# XELAEV_18010392mg (Coronin) in Xenopus laevis

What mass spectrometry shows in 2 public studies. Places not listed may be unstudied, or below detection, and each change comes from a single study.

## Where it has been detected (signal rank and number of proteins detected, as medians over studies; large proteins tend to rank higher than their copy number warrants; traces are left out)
- oocytes [#1100 of 5100 (1 study)]

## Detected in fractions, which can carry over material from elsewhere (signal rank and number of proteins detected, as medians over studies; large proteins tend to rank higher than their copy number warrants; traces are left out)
- egg extract, chromatin [#250 of 1100 (1 study)]

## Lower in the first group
- sperm chromatin re-isolated from Xenopus laevis egg extract; UV-C irradiated DNA vs untreated DNA: 2.4-fold (n=4)